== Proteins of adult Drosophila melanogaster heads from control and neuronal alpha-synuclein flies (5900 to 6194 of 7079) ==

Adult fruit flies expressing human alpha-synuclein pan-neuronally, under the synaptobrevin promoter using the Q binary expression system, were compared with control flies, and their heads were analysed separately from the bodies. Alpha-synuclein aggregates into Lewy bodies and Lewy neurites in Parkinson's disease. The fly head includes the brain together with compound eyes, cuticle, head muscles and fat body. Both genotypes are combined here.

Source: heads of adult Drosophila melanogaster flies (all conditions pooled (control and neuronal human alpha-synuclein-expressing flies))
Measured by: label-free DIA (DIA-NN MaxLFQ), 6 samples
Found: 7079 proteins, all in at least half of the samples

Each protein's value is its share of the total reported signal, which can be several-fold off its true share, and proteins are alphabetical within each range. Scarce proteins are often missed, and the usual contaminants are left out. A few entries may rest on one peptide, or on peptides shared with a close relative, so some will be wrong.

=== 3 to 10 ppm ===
A16 – LD10135p [Q9VK43]
abitram – Protein Abitram [Q9VFR1]
Ada3 – Transcriptional adaptor 3, isoform C [M9PHZ1]
ade3 – SUZ domain-containing protein 1 [Q8T9H8]
anon-EST:Posey105 – Lysosomal dipeptide transporter MFSD1 [E1JHT4]
anon-WO0140519.10 – SCP domain-containing protein [Q9VY39]
app – Palmitoyltransferase app [A2VEY9]
Atac3 – Ada2a-containing complex component 3, isoform D [M9NFF9]
Atg14 – Autophagy-related 14 [Q9VAP6]
Atg2 – Autophagy-related 2, isoform A [Q9VZX7]
Axn – Axin [Q9V407]
b6 – B6 [Q9V3N9]
bbg – Big bang, isoform C [Q9VUE8]
BcDNA:LD21969 – AT31036p [B9A0M7]
BcDNA:RE07994 – Nucleolar protein 16 [Q9V9U9]
BcDNA:RH08992 – RH08992p [Q8SXX0]
BcDNA:RH58440 – Protein THEM6 [Q9W439]
be – Ben, isoform C [Q9VXZ3]
beat-Ic – Beaten path Ic [Q9VJM4]
beat-Vb – Beaten path Vb, isoform A [Q9VG19]
beta4GalT7 – Beta-1,4-galactosyltransferase 7 [Q9VBZ9]
betaGlu – Beta-glucuronidase [Q9V9T9]
BG:DS00941.11 – GH07914p [Q961T9]
BG:DS03192.2 – Uncharacterized protein, isoform B [Q9VJQ0]
bib – Neurogenic protein big brain [P23645]
BOD1 – Biorientation defective 1, isoform E [A0A0B4KHZ9]
BORCS7 – BLOC-1-related complex subunit 7 [A1ZBV5]
Brd8 – Bromodomain containing 8 [Q9VAM5]
Brf – B-related factor 1 [Q9VEL2]
Btk – Tyrosine-protein kinase Btk [P08630]
Cad99C – Cadherin-99C [Q9VAF5]
Ccdc58 – Coiled-coil domain-containing protein 58 [Q9VW41]
CDK2AP1 – CDK2-associated protein 1, isoform B [M9PEA2]
cg10384 – IP21806p [Q9W249]
CG11846 – Guanylate cyclase [Q9VF17]
CG13513 – IP04672p [Q4V6L7]
CG13572 – RE08772p [Q9W194]
CG14558 – RE49668p [Q8SYP1]
CG14683 – Probable methyltransferase-like protein 15 homolog [Q9VGY5]
CG15307 – Uncharacterized protein, isoform C [M9PGT2]
CG15723 – MIP32831p1 [Q9VYJ3]
CG16828 – Uncharacterized protein, isoform C [Q7KVX6]
CG17465 – LD18032p [Q9VIK7]
CG1789 – Probable U3 small nucleolar RNA-associated protein 11 [Q9W3C0]
CG18490 – Uncharacterized protein, isoform K [X2JGK1]
CG2182 – Gametogenetin-binding protein 2-like [Q9VNG1]
CG2614 – eEF1A lysine and N-terminal methyltransferase homolog [Q9VIK9]
CG31554 – Uncharacterized protein, isoform G [A0A0B4KGL2]
CG3426 – LD18295p [Q95RP1]
CG5262 – Transmembrane protein 104 homolog [Q9VPF8]
CG5340 – LD12611p [Q86B83]
CG5719 – Guanylate cyclase [A1ZB47]
CG6073 – Protein HGH1 homolog [Q9VBG6]
CG6152 – NAD(+) kinase [A1Z9F4]
CG6659 – C-mannosyltransferase dpy-19 homolog [Q9VWR8]
CG6712 – Probable ribosome production factor 1 [Q9VKB4]
CG9801 – PP2C-like domain-containing protein CG9801 [Q0KIA2]
CHES-1-like – Checkpoint suppressor 1-like, isoform A [Q9W3Q5]
chn – Protein charlatan [Q7YU81]
CNMaR – CNMamide receptor [Q9VT27]
conu – Rho GTPase-activating protein conundrum [Q8T0G4]
CR31846 – Uncharacterized protein, isoform F [M9MRJ1]
CSN8 – COP9 signalosome complex subunit 8 [Q7KTH8]
CT26106 – Uncharacterized protein, isoform B [A8JUX3]
CT35293 – Uncharacterized protein, isoform D [M9NDT2]
CT35580 – LD10349p [Q9VK28]
Ctu2 – Cytoplasmic tRNA 2-thiolation protein 2 [Q9VIV3]
Cyp4d1 – Cytochrome P450 4d1 [P33269]
Cyp4p3 – Probable cytochrome P450 4p3 [Q9V559]
cyr – Cypher, isoform B [Q9W3K2]
d4ST2 – Carbohydrate sulfotransferase [Q8IRG5]
dbe – KRR1 small subunit processome component homolog [Q9VPU8]
Dbp21E2 – RNA helicase [Q9VPT3]
DCP2 – Decapping protein 2, isoform E [Q5U127]
DCX-EMAP – Echinoderm microtubule-associated protein-like CG42247 [Q9VUI3]
Dhdds – Alkyl transferase [Q9W3M6]
DIP-gamma – Dpr-interacting protein gamma [Q9VAR6]
Dlip2 – Dorsal interacting protein 2 [Q9VN42]
Dmel\CG10195 – RE56218p [Q9VIV9]
Dmel\CG10254 – Uncharacterized protein, isoform A [Q9XZ32]
Dmel\CG10669 – RE19438p [Q9VBR9]
Dmel\CG10874 – Uncharacterized protein, isoform D [M9PB06]
Dmel\CG10904 – RE30687p [Q9W1E7]
Dmel\CG10979 – LD10772p [Q9VNI5]
Dmel\CG11122 – C2H2-type domain-containing protein [Q9VZ30]
Dmel\CG11839 – ZNF380 coiled-coil domain-containing protein [Q9VBY5]
Dmel\CG11927 – LD16635p [Q9VR36]
Dmel\CG12909 – CG12909 protein [Q7K0D3]
Dmel\CG13097 – U3 small nucleolar ribonucleoprotein protein MPP10 [Q9VLK1]
Dmel\CG13367 – EG:115C2.8 protein [Q9W5E2]
Dmel\CG13390 – Mitochondrial ribosome-associated GTPase 2 [Q9VLN0]
Dmel\CG13532 – RE31221p [Q9W1Y4]
Dmel\CG13623 – Iron-sulfur cluster assembly 2 homolog, mitochondrial [Q9VC65]
Dmel\CG13794 – IP11961p [Q9VLY4]
Dmel\CG14015 – RE57134p [Q9VMQ2]
Dmel\CG14200 – Uncharacterized protein, isoform A [Q9VWH5]
Dmel\CG14483 – GEO10187p1 [Q4QPR8]
Dmel\CG14650 – LD26442p [Q9VN28]
Dmel\CG14868 – RH63657p [Q9VF72]
Dmel\CG15141 – LD24839p [Q9VJE3]
Dmel\CG15279 – Transporter [Q9VJR4]
Dmel\CG15385 – 2-phosphoxylose phosphatase 1 [Q9VQ86]
Dmel\CG15506 – Uncharacterized protein [Q8IMK6]
Dmel\CG15651 – FI03527p [Q9W2P2]
Dmel\CG15784 – IP13321p [Q9W4C1]
Dmel\CG16890 – Uncharacterized protein, isoform A [Q9V3M2]
Dmel\CG16952 – Uncharacterized protein, isoform H [A0A4D6K4K0]
Dmel\CG17068 – LP10161p [Q9VR80]
Dmel\CG17107 – GEO11429p1 [Q9VKS2]
Dmel\CG17684 – Uncharacterized protein, isoform C [A0A0C4DHM8]
Dmel\CG17982 – FI06457p [Q9W3J6]
Dmel\CG18343 – GEO10360p1 [A1Z8T3]
Dmel\CG18428 – ADP-ribosylation factor-like protein 6-interacting protein 4 [Q9VCD4]
Dmel\CG1965 – LD29489p [Q9VI54]
Dmel\CG2003 – Putative inorganic phosphate cotransporter [Q9V9S4]
Dmel\CG2006 – tRNA-uridine aminocarboxypropyltransferase [Q9VAL1]
Dmel\CG2065 – NADP-retinol dehydrogenase [Q7JYX2]
Dmel\CG30100 – AT22563p2 [A1ZAD7]
Dmel\CG30195 – GEO07239p1 [Q9W226]
Dmel\CG30495 – NADP-retinol dehydrogenase [A0A0B4KFB3]
Dmel\CG3071 – U3 small nucleolar RNA-associated protein 15 homolog [Q9W4Z9]
Dmel\CG3104 – GH07239p [Q9VQI1]
Dmel\CG31606 – Uncharacterized protein [Q8IPG8]
Dmel\CG32170 – RE28470p [Q8I0S2]
Dmel\CG32176 – Uncharacterized protein [Q9VVG9]
Dmel\CG32547 – Uncharacterized protein, isoform C [Q59E37]
Dmel\CG3335 – RRM domain-containing protein [Q9VT19]
Dmel\CG34026 – GEO11136p1 [Q2PE22]
Dmel\CG34213 – GEO11079p1 [A2VEK1]
Dmel\CG34404 – FI17904p1 [Q9VF73]
Dmel\CG3652 – Protein YIPF [Q9VQZ0]
Dmel\CG4080 – LD02310p [Q9VSX7]
Dmel\CG4238 – HECT-type E3 ubiquitin transferase [Q9VQ67]
Dmel\CG42497 – GEO02620p1 [E1JGR3]
Dmel\CG44006 – F-box domain-containing protein [M9PFU4]
Dmel\CG4537 – Cysteine-rich PDZ-binding protein [Q9VL77]
Dmel\CG4576 – RE24423p [Q9VF31]
Dmel\CG5116 – FI04601p [Q9VBQ7]
Dmel\CG5500 – RE49565p [Q9VBA6]
Dmel\CG5890 – Uncharacterized protein, isoform E [Q9VBL2]
Dmel\CG6184 – Uncharacterized protein, isoform F [A0A0C4FEI3]
Dmel\CG6695 – SD06668p [Q9VC54]
Dmel\CG7016 – RE22192p [Q9VC23]
Dmel\CG7120 – Uncharacterized protein, isoform F [M9PEJ0]
Dmel\CG7183 – GH11784p [Q9VEB6]
Dmel\CG7222 – LD11371p [Q7K2B1]
Dmel\CG7369 – FI23912p1 [Q7KTU3]
Dmel\CG7550 – IP10160p [Q9VSD8]
Dmel\CG7728 – LD38375p [Q9VVC9]
Dmel\CG7841 – AT03386p [Q9VUP0]
Dmel\CG8155 – LD02690p [Q5BI03]
Dmel\CG8435 – Splicing factor YJU2 [Q7JVH0]
Dmel\CG8569 – LD16826p [Q7K264]
Dmel\CG8617 – LD30408p [Q7K4P0]
Dmel\CG8785 – GH04538p [Q7K2W3]
Dmel\CG9304 – Uncharacterized protein, isoform A [Q9W2B3]
Dmel\CG9519 – GH23626p [Q9VY09]
Dmel\CG9945 – DDB1- and CUL4-associated factor 11 homolog [Q7JYQ4]
Dmel\CG9961 – Phosphoglycerate kinase [Q9VQF4]
DNAlig4 – DNA ligase 4 [Q9VYA5]
dnt – Tyrosine-protein kinase Dnt [Q9V422]
dob – Doppelganger von brummer [Q9VXY8]
Drep4 – DNAation factor-related protein 4 [Q9V3H0]
drosha – Drosha [Q7KNF1]
DS05899.7 – Uncharacterized protein, isoform B [M9MSI4]
dSLC5A2 – GH10366p [Q961Q9]
EG:34F3.5 – EG:34F3.5 protein [O77436]
EG:39E1.2 – EG:39E1.2 protein [O46079]
Es2 – Splicing factor ESS-2 homolog [O44424]
FBgn0035611 – Uncharacterized protein, isoform A [Q9VRM1]
Fem-1 – Protein fem-1 homolog B [A1ZBY1]
Fie – Fire exit, isoform A [Q9VZL8]
Fsn – F-box/SPRY domain-containing protein 1 [Q9V6L9]
FucTA – Glycoprotein 3-alpha-L-fucosyltransferase A [Q9VUL9]
FucTB – Alpha-(1,3)-fucosyltransferase B [Q9VLC1]
GABA-B-R3 – Metabotropic GABA-B receptor subtype 3, isoform A [Q9VPS7]
Gagr – GH08429p [Q9VV55]
GalT4 – LD29807p [Q9VLS8]
GatC – Glutamyl-tRNA(Gln) amidotransferase subunit C, mitochondrial [Q86BL4]
Gbp2 – GH14572p [Q7K533]
GH25970 – Uncharacterized protein, isoform D [Q9VQU7]
GNBP1 – Gram-negative bacteria-binding protein 1 [Q9NHB0]
Gpkow – FI23980p1 [Q9VES0]
Gtpbp2 – SD03629p [Q960F7]
Gyc88E – Soluble guanylate cyclase 88E [Q8INF0]
Hen1 – Small RNA 2'-O-methyltransferase [Q7K175]
Hgsnat – Heparan-alpha-glucosaminide N-acetyltransferase, isoform A [Q9W4F7]
Hlc – RNA helicase [Q9VRI0]
Hmg-2 – High mobility group protein 2 [Q9W2K8]
i7 – Uncharacterized protein, isoform C [Q9W4E8]
IKKbeta – Inhibitor of nuclear factor kappa-B kinase subunit beta [Q9VEZ5]
Ilp5 – Insulin-like peptide 5 [Q7KUD5]
InR – Insulin-like receptor [P09208]
IntS14 – Integrator complex subunit 14 [Q9VPY0]
Ir25a – Ionotropic receptor 25a [E9NA96]
jhamt – Juvenile hormone acid O-methyltransferase [Q9VJK8]
JMJD6 – Bifunctional arginine demethylase and lysyl-hydroxylase JMJD6 [Q9VD28]
jub – LIM domain-containing protein jub [Q9VY77]
kek1 – Kekkon 1, isoform B [Q9VK54]
kermit – GH21964p [Q7JX82]
klar – Klarsicht, isoform E [M9PGK7]
Ku80 – ATP-dependent DNA helicase II subunit 2 [Q9I7M8]
kug – Fat-like cadherin-related tumor suppressor homolog [Q9VW71]
kuz – Kuzbanian, isoform A [Q9VJW9]
l(3)neo38 – Lethal (3) neo38, isoform L [A0A0B4KGA3]
lbk – Lambik [A1ZAB1]
lilli – AF4/FMR2 family member lilli [Q9VQI9]
Lsp1gamma – Larval serum protein 1 gamma chain [P11997]
Lztr1 – Leucine-zipper-like transcriptional regulator 1 homolog [Q9V410]
Magi – LD27118p [Q9W2L2]
Max – Protein max [P91664]
MED19 – Mediator of RNA polymerase II transcription subunit 19 [Q9VVL6]
MED30 – Mediator of RNA polymerase II transcription subunit 30 [Q9W0P3]
Mef2 – Myocyte-specific enhancer factor 2 [P40791]
Mettl2 – tRNA N(3)-methylcytidine methyltransferase Mettl2 [Q86BS6]
MFS18 – Major facilitator superfamily transporter 18 [Q9VQZ7]
Mgat4a – Alpha-1,3-mannosyl-glycoprotein 4-beta-N-acetylglucosaminyltransferase a, isoform A [Q9VUH4]
Mitf – MIP04163p [C3KGP2]
Mocs2A – Molybdopterin synthase sulfur carrier subunit [P0C919]
msl-1 – Protein male-specific lethal-1 [P50535]
msl-3 – Protein male-specific lethal-3 [P50536]
Mterf4 – RE18748p [Q8SXK0]
mthl5 – Probable G-protein coupled receptor Mth-like 5 [Q9VGG8]
MTPAP – Poly(A) RNA polymerase, mitochondrial [O46102]
Mys45A – Protein SDA1 homolog [Q7KKH3]
Nep4 – Neprilysin-4 [Q8T062]
NEST:bs36c04 – polynucleotide adenylyltransferase [A0A4P7VA97]
NetB – Netrin-B [Q24568]
Neurl4 – Neuralized E3 ubiquitin protein ligase 4 [A0A1L4AAD6]
Obp57b – General odorant-binding protein 57b [Q8MKJ4]
obst-A – LD43683p [Q9VR79]
Octbeta3R – Octopamine receptor beta-3R [Q4LBB6]
onecut – Homeobox protein onecut [Q9NJB5]
p38a – Mitogen-activated protein kinase p38a [O62618]
p38c – Putative mitogen-activated protein kinase 14C [P83100]
p53 – p53 protein long form variant 1 [Q8IMZ4]
pasha – LD23072p [Q9V9V7]
Pdp1 – GH27708p [Q8SZT1]
Pex10 – RING-type E3 ubiquitin transferase [Q9W0D7]
Pex11c – Peroxin 11c, isoform B [A0A0B4K701]
Pgant3 – Polypeptide N-acetylgalactosaminyltransferase 3 [Q9Y117]
PGRP-LB – Peptidoglycan-recognition protein LB [Q8INK6]
pio – GH04558p [Q8IRK0]
Pitslre – Serine/threonine-protein kinase PITSLRE [Q9VPC0]
Pldn – Biogenesis of lysosome-related organelles complex 1 subunit 6 [Q9VTM0]
por – Protein-serine O-palmitoleoyltransferase porcupine [Q9VWV9]
PR72 – MIP22305p [Q9I7J1]
prd1 – FI23955p1 [Q9VGI1]
raskol – Ras GTPase-activating protein raskol [Q8T498]
Regnase-1 – LD08718p [Q8T0D9]
Rexo5 – LD29573p [Q9VRX7]
Rgp1 – Uncharacterized protein, isoform D [A0A0C4DHA5]
RIOK1 – Serine/threonine-protein kinase RIO1 [Q9VTL5]
Rlb1 – Rlb1 [Q27411]
rnh1 – Ribonuclease H1 [Q7JY33]
Ror – Tyrosine-protein kinase transmembrane receptor Ror [Q24488]
Rph – Rabphilin, isoform A [Q9W2R9]
Saf6 – SAGA factor-like TAF6 [Q9VPT4]
sax – Receptor protein serine/threonine kinase [A0A0B4K7J3]
scpr-C – Venom allergen-1 [Q8T3W8]
Set1 – Histone-lysine N-methyltransferase SETD1 [Q5LJZ2]
Shab – Potassium voltage-gated channel protein Shab [P17970]
side-III – Sidestep III, isoform O [Q0KIB0]
slpr – Mitogen-activated protein kinase kinase kinase [Q95UN8]
Snp – 3'-5' exonuclease Snipper [Q95RQ4]
spict – Spichthyin, isoform B [M9PD12]
spin – Protein spinster [Q9GQQ0]
sPLA2 – Phosphatidylcholine 2-acylhydrolase [Q6XPX3]
spn-F – Protein spindle-F [Q9V9Y9]
Spn88Eb – CG6687 protein [Q9VFC1]
spri – Protein sprint [Q8MQW8]
Ssl1 – General transcription factor IIH subunit [Q9VNP8]
ssp – LD31163p [Q9VTT3]
Surf6 – Surfeit locus protein 6 homolog [Q9VDS6]
Taf10b – Transcription initiation factor TFIID subunit 10b [Q9XZT7]
Taf11 – Transcription initiation factor TFIID subunit 11 [P49906]
Tbce – Tubulin-specific chaperone E [A1Z6J5]
tgo – Aryl hydrocarbon receptor nuclear translocator homolog [O15945]
toy – Twin of eyeless, isoform D [A0A6H2EG63]
tra2 – Transformer-2 sex-determining protein [P19018]
tth – SD08423p [Q9VYA9]
TU37B1 – LD29741p [Q9VJ08]
Unc50 – Protein unc-50 homolog [Q9VHN5]
vito – Nucleolar protein 12 [Q8SWS7]
Vps50 – FI23003p1 [A1ZAY8]
vvl – POU domain protein CF1A [P16241]
Wdr59 – GATOR2 complex protein Wdr59 [Q9VKK2]
WUN-like – GH04282p [Q9VNT8]
xmas – Protein xmas [Q9U3V9]
Xpac – DNA repair protein complementing XP-A cells homolog [P28518]
yellow-d – GH10609p [Q9W1R1]
yellow-d2 – RH49821p [Q9W1R0]
Yeti – Bucentaur [Q8SXI2]
z – Regulatory protein zeste [P09956]
ZnT77C – FI23527p1 [Q9VPE3]